**CELE_Y23H5B.5, U3 small nucleolar RNA-associated protein 15 homolog in Caenorhabditis elegans [Q9N477]**

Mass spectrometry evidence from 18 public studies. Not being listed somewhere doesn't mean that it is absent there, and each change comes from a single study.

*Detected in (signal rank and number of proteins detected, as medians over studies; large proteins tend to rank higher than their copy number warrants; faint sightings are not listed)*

gonad	rank 600 of 2500 (1 study)
young adult	rank 1100 of 5200 (2 studies, 720 to 1500)
whole animal	rank 1800 of 4700 (4 studies, 1500 to 1900)
whole body	rank 2000 of 5100 (4 studies, 1900 to 2800)
whole organism	rank 2400 of 4500 (3 studies, 2200 to 3000)

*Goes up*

L3 larvae (exiting dauer) vs dauer larvae [whole daf-2(e1370) mutant Caenorhabditis elegans larvae]: 27-fold (n=3)
ncl-1 RNAi vs control RNAi at adult day 6 [whole adult Caenorhabditis elegans worms fed E. coli HT115]: 2.2-fold (n=5)
ncl-1 RNAi vs control RNAi at adult day 12 [whole adult Caenorhabditis elegans worms fed E. coli HT115]: 3-fold (n=5)

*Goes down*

day 6 vs day 0, wild type [insoluble protein aggregates from Caenorhabditis elegans]: 1.6-fold (n=3)
added Sip1 vs no added chaperone [soluble fraction of lysate from non-synchronized hsp-17 deletion Caenorhabditis elegans heated at 37 °C]: quantified only in lysate alone (n=4)
day 15 vs day 1 of adulthood, wild type [whole adult C. elegans worms]: 1.6-fold (n=4)
adult day 12 vs adult day 2, both control RNAi [whole adult Caenorhabditis elegans worms fed E. coli HT115]: 2.9-fold (n=5)

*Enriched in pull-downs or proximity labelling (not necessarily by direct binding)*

unmodified C RNA bait vs beads only [streptavidin bead pull-downs from gravid adult Caenorhabditis elegans lysate]: 8.2-fold (n=3)
Sip1 pull-down vs pre-immune serum control, at 37 °C [antiserum co-immunoprecipitations from lysate of mixed-stage Caenorhabditis elegans worms]: quantified only in Sip1 37 °C (n=3)
Hsp16.2 pull-down vs pre-immune serum control, at 37 °C [antiserum co-immunoprecipitations from lysate of mixed-stage Caenorhabditis elegans worms]: quantified only in Hsp16.2 37 °C (n=3)
UV-crosslinked vs non-crosslinked oligo(dT) capture, vhl-1(ok161) mutant [oligo(dT) pull-downs from young adult vhl-1(ok161) mutant Caenorhabditis elegans worms]: quantified only in vhl-1 crosslinked (n=2)

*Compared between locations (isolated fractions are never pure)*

gonad vs intestine, single-worm tissue [Caenorhabditis elegans]: 37-fold higher (n=6)
gonad vs intestine, tissue pooled from five worms [Caenorhabditis elegans]: 4.8-fold higher (n=4)